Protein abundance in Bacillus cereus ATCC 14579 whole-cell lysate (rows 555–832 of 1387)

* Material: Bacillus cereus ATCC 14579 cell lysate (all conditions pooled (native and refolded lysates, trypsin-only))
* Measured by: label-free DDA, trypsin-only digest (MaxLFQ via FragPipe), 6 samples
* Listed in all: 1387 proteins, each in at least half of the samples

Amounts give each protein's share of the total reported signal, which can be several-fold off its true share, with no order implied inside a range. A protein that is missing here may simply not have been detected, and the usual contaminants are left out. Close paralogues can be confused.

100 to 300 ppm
Acetyl-coenzyme A carboxylase carboxyl transferase subunit beta (accD) [Q817F1]; Arginine repressor (argR2) [Q818S1]; 3-dehydroquinate dehydratase (aroQ) [Q818P8]; Sec-independent secretion protein tatD (BC_0044) [Q81JA7]; MazG protein (BC_0061) [Q81J91]; aminodeoxychorismate synthase (BC_0076) [Q81J78]; Dihydropteroate synthase (BC_0079) [Q81J75]; DUF4256 domain-containing protein (BC_0193) [Q81IZ9]; ATP-dependent DNA helicase (BC_0340) [Q81IP3]; Formate acetyltransferase (BC_0491) [Q81IA3]; Acetyltransferase (BC_0587) [Q81I35]; (R,R)-butanediol dehydrogenase (BC_0668) [Q81HW3]; Cell wall-binding protein (BC_0679) [Q81HV2]; Hypothetical Cytosolic Protein (BC_0792) [Q813Y6]; Enterotoxin / cell-wall binding protein (BC_0813) [Q81HJ4]; Periplasmic component of efflux system (BC_0816) [Q81HJ1].
Transcriptional regulator, AraC family (BC_1115) [Q81GS1]; Catalase (BC_1155) [Q81GN6]; S1 RNA binding domain (BC_1160) [Q81GN1]; Oligopeptide-binding protein oppA (BC_1185) [Q81GL0]; Hypothetical Cytosolic Protein (BC_1196) [Q813V1]; UPF0738 protein BC_1197 (BC_1197) [Q81GK1]; SSEB protein (BC_1366) [Q81G44]; Glyoxylate reductase (NADP+) (BC_1415) [Q81FZ7]; L-asparaginase (BC_1496) [Q81FS3]; Farnesyltransferase (BC_1514) [Q81FQ5]; Methyltransferase (BC_1563) [Q81FL8]; Metal-dependent carboxypeptidase (BC_1566) [Q81FL5]; Group-specific protein (BC_1635) [Q81FF5]; Flagellar hook-associated protein 1 (BC_1636) [Q81FF4]; Group-specific protein (BC_1692) [Q81FA2]; Cysteine synthase (BC_1763) [Q81F39].
Xaa-Pro aminopeptidase (BC_1828) [Q81EY3]; Methylmalonyl CoA epimerase (BC_1837) [Q81EX4]; Glutathione peroxidase (BC_2114) [Q81E75]; Metal-dependent phosphohydrolase (BC_2150) [Q81E42]; PBS lyase HEAT-like repeat (BC_2155) [Q813N0]; DegV family protein (BC_2200) [Q81DZ6]; Acetyltransferase (BC_2205) [Q81DZ1]; Hypothetical Cytosolic Protein (BC_2242) [Q813M5]; DNA-binding protein HU (BC_2313) [Q81DP3]; Uncharacterized protein (BC_2445) [Q81DC3]; Acetyltransferase (BC_2797) [Q81CG7]; Peptidoglycan N-acetylglucosamine deacetylase (BC_2929) [Q81C52]; Phosphoglycerol transferase (BC_2932) [Q81C49]; Enterotoxin / cell-wall binding protein (BC_2952) [Q81C32]; Hypothetical Cytosolic Protein (BC_3636) [Q812Z3]; Group-specific protein (BC_3659) [Q81AB9].
Cell wall endopeptidase, family M23/M37 (BC_3698) [Q81A84]; Riboflavin biosynthesis protein (BC_3807) [Q819Y9]; Hypothetical Cytosolic Protein (BC_3813) [Q812X6]; Alkaline-shock protein (BC_3855) [Q819V0]; Putative regulatory protein BC_3870 (BC_3870) [Q819T5]; Pseudouridine synthase (BC_3892) [Q819R7]; Hypothetical Cytosolic Protein (BC_3924) [Q812W1]; Phosphoglycerate mutase (BC_3934) [Q819N7]; Phosphoesterase (BC_3964) [Q819L2]; Hydrolase (HAD superfamily) (BC_3975) [Q819K1]; Acetyl-CoA acetyltransferase (BC_4023) [Q819G0]; 3-hydroxyisobutyrate dehydrogenase (BC_4042) [Q819E3]; Hydrolase (HAD superfamily) (BC_4052) [Q819D3]; Transcriptional regulator, GntR family (BC_4053) [Q819D2]; IG hypothetical 17221 (BC_4062) [Q819C4]; 2,5-diketo-D-gluconic acid reductase (BC_4097) [Q818Y9].
Iron-binding zinc finger CDGSH type domain-containing protein (BC_4108) [Q818X9]; Riboflavin biosynthesis protein RibD (BC_4109) [Q818X8]; Riboflavin synthase alpha chain (BC_4110) [Q818X7]; L-serine deaminase (BC_4136) [Q818V5]; Prolyl 4-hydroxylase alpha subunit (BC_4233) [Q818L6]; Group-specific protein (BC_4246) [Q818K3]; GTP cyclohydrolase 1 type 2 homolog (BC_4286) [Q818H0]; Putative pyruvate, phosphate dikinase regulatory protein (BC_4293) [Q812T2]; Methyltransferase (BC_4326) [Q818D5]; NAD(P)H nitroreductase (BC_4340) [Q818C4]; Protease (BC_4376) [Q817Z4]; Collagenase (BC_4377) [Q817Z3]; Putative pre-16S rRNA nuclease (BC_4381) [Q812R9]; RRF2 family protein (BC_4393) [Q817Y2]; Thoeris protein ThsB TIR-like domain-containing protein (BC_4454) [Q817S7]; YvbH-like oligomerisation region (BC_4483) [Q817P9].
DNA-directed DNA polymerase (BC_4553) [Q817J3]; Hypothetical Cytosolic Protein (BC_4572) [Q812P7]; Phosphoesterase, DHH family protein (BC_4608) [Q817E6]; UPF0173 metal-dependent hydrolase BC_4613 (BC_4613) [Q817E2]; nicotinate phosphoribosyltransferase (BC_4685) [Q816X5]; Two-component response regulator (BC_4835) [Q816J5]; Ferredoxin--NADP reductase (BC_4926) [Q816D9]; Low temperature requirement C protein (BC_4955) [Q816B3]; Ferritin (BC_5048) [Q815T1]; Transcriptional regulator, MarR family (BC_5197) [Q815G2]; DegV family protein (BC_5198) [Q815G1]; Lactoylglutathione lyase (BC_5220) [Q815E1]; N-acetylmuramoyl-L-alanine amidase (BC_5234) [Q815D0]; Nitrilotriacetate monooxygenase component B (BC_5322) [Q814U7]; Hypothetical cytosolic protein (BC_p0018) [Q814D4]; N-acetylmuramoyl-L-alanine amidase (BC_p0021) [Q814D1].
Probable N-acetyl-alpha-D-glucosaminyl L-malate deacetylase 2 (bshB2) [Q81AU5]; Phosphopantetheine adenylyltransferase (coaD) [Q819P1]; DEAD-box ATP-dependent RNA helicase CshB (cshB) [Q818H2]; Chromosomal replication initiator protein DnaA (dnaA) [Q81JD5]; 1-deoxy-D-xylulose 5-phosphate reductoisomerase 2 (dxr2) [Q819Y3]; Signal recognition particle protein (ffh) [Q819W2]; ATP-dependent zinc metalloprotease FtsH (ftsH) [Q81J82]; Signal recognition particle receptor FtsY (ftsY) [Q819W0]; DNA gyrase subunit A (gyrA) [Q81JD0]; Porphobilinogen deaminase (hemC) [Q817R0]; Uroporphyrinogen decarboxylase (hemE) [Q81GW6]; HTH-type transcriptional regulator Hpr (hpr) [Q813W6]; Lon protease (lon) [Q817Q4]; Lactate utilization protein B (lutB) [Q81GA4]; tRNA modification GTPase MnmE (mnmE) [Q814F6]; UDP-N-acetylglucosamine 1-carboxyvinyltransferase 2 (murA2) [Q814T6].
UDP-N-acetylmuramoyl-L-alanyl-D-glutamate--2,6-diaminopimelate ligase (murE) [Q819Q0]; Glucosamine-6-phosphate deaminase (nagB) [Q819D1]; Nucleoid occlusion protein (noc) [Q814F9]; Peptidase T (pepT) [Q81A48]; Phosphate acyltransferase (plsX) [Q819V4]; Quinol oxidase subunit 2 (qoxA) [Q81HT3]; Ribosome maturation factor RimP (rimP) [Q812X5]; Probable dual-specificity RNA methyltransferase RlmN (rlmN) [Q819U3]; Ribonuclease 3 (rnc) [Q819V8]; Thymidine kinase (tdk) [Q814U0]; Thymidylate synthase (thyA) [Q81E05]; DNA topoisomerase 1 (topA) [Q819X3]; tRNA pseudouridine synthase B (truB) [Q812X9]; Uridine kinase (udk) [Q817Z5]; Replication initiation control protein YabA (yabA) [Q81JB2]; Endoribonuclease YbeY (ybeY) [Q812T1].
Cell division protein ZapA (zapA) [Q817J1].

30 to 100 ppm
Chorismate synthase 1 (aroC1) [Q81FQ3]; Shikimate kinase (aroK) [Q818L7]; Pur operon repressor (BC_0051) [Q81JA1]; tRNA-dihydrouridine synthase (BC_0365) [Q81IM0]; N-succinyl-L-Arg/Lys racemase (BC_0371) [Q81IL5]; Helix-turn-helix domain-containing protein (BC_0388) [Q81IJ8]; Thioredoxin-like oxidoreductases (BC_0464) [Q81IC7]; Methyl-accepting chemotaxis protein (BC_0559) [Q81I60]; DUF1641 domain-containing protein (BC_0590) [Q81I32]; Transcriptional regulator, ArsR family (BC_0613) [Q81I12]; Phospholipase C (BC_0670) [Q81HW1]; YHYH domain-containing protein (BC_0683) [Q81HU8]; Ferrous iron transport protein B (BC_0708) [Q81HS4]; Glycine oxidase (BC_0747) [Q81HQ7]; Nitroreductase family (BC_0786) [Q81HL8]; Collagen adhesion protein (BC_0887) [Q81HC8]; Coproporphyrinogen oxidase, anaerobic (BC_0889) [Q81HC6]; Phosphoribosyl-ATP pyrophosphohydrolase (BC_0899) [Q81HB7]; Type II restriction-modification system restriction subunit (BC_0939) [Q81H82]; DUF262 domain-containing protein (BC_0944) [Q81H77].
Globin Family Protein (BC_1195) [Q813V2]; Acetyltransferase (BC_1224) [Q81GH6]; SinR protein (BC_1282) [Q81GC5]; PhaP protein (BC_1313) [Q81G95]; Acetoacetyl-CoA reductase (BC_1317) [Q81G91]; 6-carboxy-5,6,7,8-tetrahydropterin synthase (BC_1342) [Q81G68]; ATP-dependent helicase, DinG family (BC_1565) [Q81FL6]; LACX protein (BC_1598) [Q81FI5]; Hydrolase (HAD superfamily) (BC_1624) [Q81FG6]; Chemotaxis protein cheC (BC_1629) [Q81FG1]; Flagellar motor switch protein FliG (BC_1633) [Q81FF7]; Flagellar hook-associated protein 3 (BC_1637) [Q81FF3]; Flagellar motor switch protein FliN (BC_1663) [Q81FC9]; Succinyl-CoA:coenzyme A transferase (BC_1790) [Q81F17]; Phage protein (BC_1856) [Q81EV8]; Phage protein (BC_1914) [Q81EQ2]; Nitroreductase family protein (BC_1952) [Q81EL7]; Hypothetical Exported Protein (BC_1975) [Q813P8]; Hypothetical Cytosolic Protein (BC_1990) [Q813P4]; IolS protein (BC_2018) [Q81EG1].
Dihydrofolate reductase (BC_2192) [Q81E04]; Azoreductase (BC_2229) [Q81DW7]; Pseudouridine synthase (BC_2321) [Q813L9]; Group-specific protein (BC_2505) [Q81D74]; Aminopyrimidine aminohydrolase (BC_2551) [Q81D32]; Hypothetical Cytosolic Protein (BC_2579) [Q813K1]; Acetyltransferase (BC_2749) [Q81CK8]; Phosphopantothenoylcysteine decarboxylase (BC_2918) [Q81C63]; ABM domain-containing protein (BC_2969) [Q81C15]; Hypothetical Cytosolic Protein (BC_3049) [Q813F5]; HesB-like protein (BC_3053) [Q81BU3]; Hemolysin BL binding component (BC_3102) [Q81BP9]; Hemolysin BL lytic component L2 (BC_3104) [Q81BP7]; 1-aminocyclopropane-1-carboxylate deaminase (BC_3216) [Q81BE9]; Pentapeptide repeat containing protein (BC_3302) [Q81B83]; Protein tyrosine phosphatase (BC_3335) [Q81B54]; 6-phosphogluconolactonase (BC_3368) [Q81B24]; Phosphoglycerate mutase (BC_3478) [Q81AS8]; Oligoendopeptidase F (BC_3484) [Q81AS2]; Flavodoxin (BC_3541) [Q81AM1].
Benzil reductase (BC_3548) [Q81AL5]; N-ethylmaleimide reductase (BC_3647) [Q81AD0]; Aluminum resistance protein (BC_3707) [Q81A77]; NADH-dependent butanol dehydrogenase A (BC_3721) [Q81A68]; Zinc protease (BC_3786) [Q81A09]; LSU ribosomal protein L7AE (BC_3812) [Q819Y7]; 16S rRNA (cytosine(967)-C(5))-methyltransferase (BC_3863) [Q819U2]; Pyridoxal phosphate homeostasis protein (BC_3900) [Q812W7]; Purine nucleoside phosphorylase (BC_3901) [Q812W6]; Methylthioribose kinase (BC_3931) [Q819N9]; UPF0637 protein BC_3960 (BC_3960) [Q819L6]; Transcriptional regulator, LacI family (BC_4010) [Q819H1]; DUF3928 domain-containing protein (BC_4025) [Q819F8]; PTS system, glucose-specific IIABC component (BC_4050) [Q819D5]; N-acetylgalactosamine-6-phosphate deacetylase (BC_4055) [Q819D0]; RibT protein (BC_4060) [Q819C6]; Ribosomal-protein-serine acetyltransferase (BC_4093) [Q818Z3]; D-threo-aldose 1-dehydrogenase (BC_4096) [Q818Z0]; DUF3932 domain-containing protein (BC_4139) [Q818V2]; Phosphoglycolate phosphatase (BC_4203) [Q818P6].
5-methyltetrahydrofolate--homocysteine methyltransferase (BC_4251) [Q818J9]; GTP-binding protein (BC_4332) [Q818C9]; Uncharacterized methyltransferase BC_4369 (BC_4369) [Q818A1]; Cysteine desulfhydrase (BC_4392) [Q817Y3]; Hypothetical transcriptional regulator (BC_4425) [Q817V4]; Ribosomal processing cysteine protease Prp (BC_4437) [Q817U3]; Phage protein (BC_4453) [Q817S8]; site-specific DNA-methyltransferase (adenine-specific) (BC_4459) [Q817S2]; Folylpolyglutamate synthase (BC_4464) [Q817R7]; Alkaline phosphatase synthesis two-component response regulator phoP (BC_4589) [Q817G2]; Adenine-specific methyltransferase (BC_4638) [Q817B9]; PhnB protein (BC_4644) [Q817B3]; Cysteine desulfhydrase (BC_4648) [Q817B0]; Cell division protein ftsK (BC_4686) [Q816X4]; UPF0354 protein BC_4690 (BC_4690) [Q812N6]; Pseudouridine synthase (BC_4704) [Q816W1]; Activator of Hsp90 ATPase homologue 1-like C-terminal domain-containing protein (BC_4709) [Q816V6]; Molybdopterin synthase sulfur carrier subunit (BC_4718) [Q816U8]; DUF4178 domain-containing protein (BC_4799) [Q816M8]; 4-Hydroxy-2-oxoglutarate aldolase (BC_4844) [Q812M4].
Transcriptional regulator, AsnC family (BC_4902) [Q816F7]; Gluconate 2-dehydrogenase (BC_4903) [Q816F6]; NADH dehydrogenase (BC_4925) [Q816E0]; IG hypothetical 17029 (BC_5007) [Q815W7]; Methyl-accepting chemotaxis protein (BC_5009) [Q815W6]; 2,5-diketo-D-gluconic acid reductase (BC_5057) [Q815S5]; Lantibiotic dehydratase N-terminal domain-containing protein (BC_5124) [Q815L9]; Nucleotide-binding protein BC_5156 (BC_5156) [Q815J4]; N-acetylmuramoyl-L-alanine amidase (BC_5196) [Q815G3]; DZANK-type domain-containing protein (BC_5243) [Q815C1]; DUF2529 domain-containing protein (BC_5337) [Q814T3]; Collagen adhesion protein (BC_5357) [Q814R5]; Hydrolase (HAD superfamily) (BC_5396) [Q814N0]; Glycosyltransferase (BC_5420) [Q814K9]; Beta-1,3-N-acetylglucosaminyltransferase (BC_5429) [Q814K1]; Molybdenum cofactor biosynthesis enzyme and related Fe-S oxidoreductases (BC_5454) [Q814H9]; Helix-turn-helix domain-containing protein (BC_p0001) [Q814F1]; Hypothetical cytosolic protein (BC_p0003) [Q814E9]; Bifunctional ligase/repressor BirA (birA) [Q813S9]; Putative cysteine ligase BshC (bshC) [Q812W2].
Chaperone protein ClpB (clpB) [Q81GM5]; DEAD-box ATP-dependent RNA helicase CshC (cshC) [Q81E85]; PF03932 family protein CutC (cutC) [Q81BS5]; Diaminopimelate epimerase (dapF) [Q816D1]; D-aminoacyl-tRNA deacylase (dtd) [Q817X5]; 1-deoxy-D-xylulose-5-phosphate synthase (dxs) [Q818R9]; GTPase Era (era) [Q818G1]; Cell division ATP-binding protein FtsE (ftsE) [Q815G9]; Glycerol-3-phosphate dehydrogenase [NAD(P)+] (gpsA) [Q81FR4]; 4-diphosphocytidyl-2-C-methyl-D-erythritol kinase (ispE) [Q81JA2]; tRNA dimethylallyltransferase (miaA) [Q812Y4]; Probable malate:quinone oxidoreductase (mqo) [Q81C25]; Glutamate racemase (murI) [Q817P1]; Transcriptional repressor NrdR (nrdR) [Q817H0]; 3-methyl-2-oxobutanoate hydroxymethyltransferase (panB) [Q81FN7]; Heptaprenylglyceryl phosphate synthase (pcrB) [Q81IP4]; DNA polymerase I (polA) [Q817G4]; Polyphosphate kinase (ppk) [Q819I5]; Proline--tRNA ligase 2 (proS2) [Q81IE9]; Phosphoribosylformylglycinamidine synthase subunit PurL (purL) [Q81IQ3].
Bifunctional protein PyrR (pyrR) [Q819R8]; Small ribosomal subunit biogenesis GTPase RsgA (rsgA) [Q819U6]; Holliday junction branch migration complex subunit RuvA (ruvA) [Q817W3]; Nuclease SbcCD subunit D (sbcD) [Q81DR1]; Hydroxyethylthiazole kinase (thiM) [Q81IG9]; Thymidylate kinase (tmk) [Q81JB5]; tRNA (guanine-N(1)-)-methyltransferase (trmD) [Q812X2]; tRNA N6-adenosine threonylcarbamoyltransferase (tsaD) [Q81IS8]; UvrABC system protein A (uvrA) [Q815I4].